RAB29 – Ras-related protein Rab-7L1, Homo sapiens (entries 1 to 178 of 357)

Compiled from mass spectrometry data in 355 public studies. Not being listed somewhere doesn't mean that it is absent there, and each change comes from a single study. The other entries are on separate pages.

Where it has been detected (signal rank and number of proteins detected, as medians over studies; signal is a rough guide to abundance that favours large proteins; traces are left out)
  adipose tissue mast cells | #710 of 3000 (1 study)
  iPSC-derived macrophages | #1200 of 7200 (2 studies, 550 to 2000)
  RCC4 cells | #1400 of 6300 (1 study)
  skin mast cells | #1000 of 2900 (1 study)
  HMy2.C1R cells | #1700 of 7700 (1 study)
  CD34+ bone marrow cells | #1400 of 4100 (1 study)
  OCI-AML3 cells | #1500 of 4200 (2 studies, 280 to 2700)
  kidney cortex | #1600 of 4600 (2 studies, 1400 to 1900)
  microglia | #2000 of 7200 (1 study)
  Flp-In T-REx 293 cells | #2200 of 8300 (1 study)
  chronic lymphocytic leukemia cells | #1600 of 4000 (2 studies, 1100 to 2100)
  CD4+ CAR-T cells | #1800 of 5100 (1 study)
  valve interstitial cells | #2200 of 7600 (1 study)
  CD4+ T cells | #2300 of 7700 (2 studies, 2100 to 2400)
  JHOC-5 cells | #2200 of 6900 (2 studies, 2000 to 2300)
  cholangiocytes | #2300 of 7500 (1 study)
  kidney tubulointerstitium | #2200 of 6800 (1 study)
  kidney | #1700 of 3900 (5 studies, 1200 to 2300)
  Ishikawa cells | #1800 of 3900 (1 study)
  N/TERT-1 keratinocytes | #2300 of 6900 (1 study)
  GAMG cells | #2300 of 6600 (1 study)
  proximal tubular epithelial cells | #2300 of 6400 (1 study)
  iPSC-derived dopaminergic neurons | #2700 of 8800 (1 study)
  T cells | #2000 of 4800 (4 studies, 1700 to 3000)
  semen | #1200 of 1800 (1 study)
  macrophages | #1800 of 3900 (1 study)
  urine | #1300 of 2000 (1 study)
  foreskin fibroblasts | #2500 of 7200 (1 study)
  MelJuso cells | #1800 of 3400 (1 study)
  pancreas | #2200 of 5500 (2 studies, 2000 to 2500)
  B cells | #1400 of 2000 (1 study)
  synovial membrane | #2600 of 7000 (1 study)
  THP-1 cells | #2000 of 4200 (4 studies, 570 to 3500)
  MEL202 R625G-DEG cells | #2800 of 7900 (1 study)
  mammary xenograft tumor (Homo sapiens with Mus musculus) | #2900 of 8300 (1 study)
  adrenal gland | #1900 of 3600 (1 study)
  NCI-H660 cells | #3100 of 9500 (1 study)
  cortical organoids | #2400 of 5400 (2 studies, 1900 to 2800)
  prostate cancer cells | #3200 of 9600 (1 study)
  pancreatic islets | #2700 of 6900 (1 study)
  LNCaP cells | #2700 of 6400 (4 studies, 2500 to 3500)
  hepatocytes | #2300 of 4800 (4 studies, 2200 to 2800)
  astrocytes | #2500 of 5600 (1 study)
  KM12 cells | #2200 of 4300 (1 study)
  iPSC-derived microglia | #2700 of 6500 (3 studies, 1600 to 3000)
  THP-1 macrophages (Homo sapiens with Vaccinia virus) | #2900 of 7200 (1 study)
  differentiated neural progenitor cells | #2600 of 5900 (1 study)
  kidney organoids | #2200 of 4200 (1 study)
  THP-1 macrophages | #2600 of 5500 (5 studies, 1700 to 3100)
  dermal fibroblasts | #2700 of 6200 (4 studies, 2700 to 3800)
  fibroblasts | #3100 of 7600 (1 study)
  blood outgrowth endothelial cells | #3200 of 8300 (1 study)
  myocardium | #2700 of 6000 (1 study)
  cardiac endothelial cells | #3300 of 8400 (1 study)
  peripheral blood mononuclear cells | #2800 of 5900 (3 studies, 1600 to 3000)
  kidney tubules | #2500 of 5000 (1 study)
  monocyte-derived macrophages | #2700 of 5700 (6 studies, 860 to 3700)
  HFFF-TERT fibroblasts (Homo sapiens with Vaccinia virus) | #2800 of 5800 (1 study)
  iris | #1900 of 2800 (1 study)
  OCI-AML2 cells | #2400 of 4400 (1 study)
  OMM2.3 cells | #2100 of 3300 (1 study)
  thoracic aorta | #3000 of 6800 (1 study)
  hepatocyte-like cells | #2100 of 3300 (1 study)
  BT-549 cells | #3200 of 7200 (2 studies, 2600 to 3700)
  hepatic stellate cells | #3000 of 6400 (1 study)
  AGS cells | #2700 of 5200 (2 studies, 2500 to 2800)
  brainstem | #2400 of 4000 (1 study)
  HFFF-TERT fibroblasts | #2800 of 5700 (1 study)
  KM12L4a cells | #2800 of 5600 (1 study)
  RKO cells | #3100 of 6600 (2 studies)
  brain endothelial cells | #3500 of 8500 (1 study)
  endothelial colony forming cells | #3500 of 8300 (1 study)
  liver endothelial cells | #3500 of 8400 (1 study)
  blood neutrophils | #2500 of 4300 (5 studies, 1300 to 2900)
  lung endothelial cells | #3600 of 8500 (1 study)
  kidney endothelial cells | #3600 of 8500 (1 study)
  skin-derived mast cells | #2500 of 4100 (1 study)
  brain | #3100 of 6300 (1 study)
  Caco-2 cells | #3100 of 6300 (2 studies, 2300 to 3900)
  HAP1 cells | #3300 of 7100 (5 studies, 3100 to 4800)
  pericytes | #3200 of 6500 (1 study)
  HT-1080 cells | #3600 of 8200 (3 studies, 990 to 5200)
  HMC3 cells | #3500 of 8100 (2 studies, 3200 to 3900)
  cerebral organoids | #3200 of 6600 (2 studies)
  AML blasts | #3100 of 5800 (2 studies, 1900 to 4200)
  aortic endothelial cells | #3700 of 8600 (1 study)
  CD8+ CAR-T cells | #3200 of 6400 (1 study)
  HFFF-TERT fibroblasts (Homo sapiens with Human betaherpesvirus 5) | #3600 of 7800 (1 study)
  skin fibroblasts | #3500 of 7300 (2 studies, 3100 to 4000)
  astrocytes (Homo sapiens with Severe acute respiratory syndrome coronavirus 2) | #3100 of 5600 (1 study)
  SK-MEL-28 cells | #4400 of 11000 (1 study)
  granulosa cells | #3200 of 5700 (1 study)
  JJN-3 cells | #3900 of 8400 (1 study)
  cultured breast cell line | #3500 of 6900 (1 study)
  substantia nigra | #3000 of 5000 (2 studies, 2500 to 3500)
  kidney tubular epithelial cells | #4100 of 9200 (1 study)
  SK-MEL-147 cells | #3800 of 8000 (1 study)
  KM12SM cells | #3500 of 6700 (1 study)
  astrocytes (Homo sapiens with Human immunodeficiency virus 1 with Severe acute respiratory syndrome coronavirus 2) | #3200 of 5600 (1 study)
  brain microvascular endothelial cells | #3400 of 6300 (2 studies, 1900 to 4900)
  MCF10A cells | #3700 of 7300 (4 studies, 2200 to 5100)
  exocrine pancreas | #3300 of 5800 (2 studies)
  pericytes (Homo sapiens with Human immunodeficiency virus 1 with Severe acute respiratory syndrome coronavirus 2) | #3500 of 6500 (1 study)
  liver metastasis | #3700 of 7000 (1 study)
  HepG2 cells | #4000 of 8200 (9 studies, middle half 3600 to 4500)
  LPS141 cells | #4000 of 8200 (1 study)
  CD4+CCR6+ T cells | #3100 of 5000 (1 study)
  U251 cells | #3600 of 6500 (2 studies, 3000 to 4200)
  iPSC-derived astrocytes | #3200 of 5200 (1 study)
  KM12C cells | #3700 of 6800 (1 study)
  pericytes (Homo sapiens with Severe acute respiratory syndrome coronavirus 2) | #3600 of 6500 (1 study)
  NALM-6 cells | #4100 of 8100 (1 study)
  prefrontal cortex | #4200 of 8500 (1 study)
  Calu-3 cells | #3900 of 7400 (2 studies, 2800 to 5000)
  SK-N-BE(2)-C cells | #3100 of 4700 (1 study)
  DU145 cells | #3500 of 6000 (1 study)
  MCF-7 cells | #3900 of 7400 (11 studies, middle half 3600 to 4600)
  SK-N-BE(2) cells | #4000 of 7600 (1 study)
  osteoblasts | #3800 of 7100 (1 study)
  NT2-D1 cells | #3200 of 4800 (1 study)
  breast tumor | #3800 of 6700 (1 study)
  melanoma | #3900 of 7400 (2 studies, 3800 to 4100)
  glioblastoma cells | #4300 of 8700 (2 studies, 4200 to 4300)
  PSN1 cells | #4300 of 8900 (1 study)
  Huh7 cells (Homo sapiens with MERS coronavirus) | #3800 of 6900 (1 study)
  Caco-2 cells (Homo sapiens with Severe acute respiratory syndrome coronavirus 2) | #4000 of 7400 (1 study)
  K562 cells | #4000 of 7500 (7 studies, 3700 to 5000)
  bronchoalveolar lavage fluid | #3100 of 4600 (1 study)
  OV231 cells | #3900 of 7200 (1 study)
  memory T cells | #3500 of 5500 (1 study)
  anterior lens capsule | #3400 of 5500 (1 study)
  MIA PaCa-2 cells | #4300 of 8600 (1 study)
  A431 cells | #4200 of 8000 (2 studies, 3100 to 5300)
  T24 cells | #3500 of 5700 (1 study)
  HBEC3-KT cells | #3200 of 4600 (1 study)
  PC-3 cells | #3900 of 6900 (3 studies, 3600 to 4400)
  GSC456 glioblastoma stem cells | #3900 of 7000 (1 study)
  AML cells | #3800 of 6600 (1 study)
  HUVEC | #4500 of 8900 (2 studies, 3900 to 5000)
  naive T cells | #3500 of 5400 (1 study)
  Huh7 cells | #4100 of 7600 (7 studies, 3700 to 6500)
  skin tumor | #3900 of 6500 (1 study)
  BT-20 cells | #4300 of 8100 (1 study)
  retinal pigment epithelium | #4100 of 7100 (1 study)
  KURAMOCHI cells | #3400 of 5100 (1 study)
  BLM cells | #4200 of 7700 (1 study)
  D283 Med cells | #4700 of 9600 (1 study)
  SH-SY5Y cells | #4300 of 8000 (4 studies, 3400 to 4700)
  Jurkat cells | #4200 of 7500 (5 studies, 2600 to 5900)
  LM2 cells | #4200 of 7400 (1 study)
  liver | #3700 of 5600 (7 studies, 2000 to 3800)
  HFFF2 cells (Homo sapiens with Human betaherpesvirus 5) | #4000 of 6800 (1 study)
  DKFZ-BT66 cells | #3700 of 5700 (1 study)
  Huh7 cells (Homo sapiens with Severe acute respiratory syndrome coronavirus 2) | #4300 of 7600 (1 study)
  lymphoma cell lines | #4700 of 9100 (1 study)
  Panc-1 cells | #4100 of 6900 (2 studies, 3500 to 4700)
  HEK293 cells | #4200 of 7400 (16 studies, middle half 2300 to 4900)
  WM239A cells | #4200 of 7200 (1 study)
  A-498 cells | #4300 of 7400 (1 study)
  MV4-11 cells | #4200 of 7000 (4 studies, 2100 to 5500)
  1321N1 cells | #5200 of 11000 (1 study)
  colon cancer cells | #3900 of 6100 (1 study)
  Calu-3 cells (Homo sapiens with Severe acute respiratory syndrome coronavirus 2) | #4400 of 7400 (3 studies, 3100 to 4800)
  HEK293 Flp-In cells | #4700 of 8400 (1 study)
  H460 cells | #4100 of 6500 (1 study)
  HFF-1 cells | #4100 of 6500 (2 studies, 2400 to 5800)
  NCI-H929 cells | #4700 of 8500 (1 study)
  NCI-H1975 cells | #4600 of 7900 (1 study)
  A549 cells | #4500 of 7700 (10 studies, middle half 3400 to 5300)
  NB1 cells | #4700 of 8300 (2 studies, 3300 to 6100)
  SW620 cells | #4400 of 7200 (1 study)
  2-cell embryo | #4000 of 6100 (1 study)
  ARPE-19 cells | #4200 of 6600 (2 studies, 2800 to 5600)
  mesangial cells | #4300 of 6800 (1 study)
  293T cells (Homo sapiens with Severe acute respiratory syndrome coronavirus 2) | #4500 of 7600 (1 study)
  bone marrow plasma cells | #4000 of 5900 (1 study)
  colorectal tumor | #5200 of 10000 (1 study)
  EA.hy926 cells | #4600 of 7900 (2 studies, 4600 to 4700)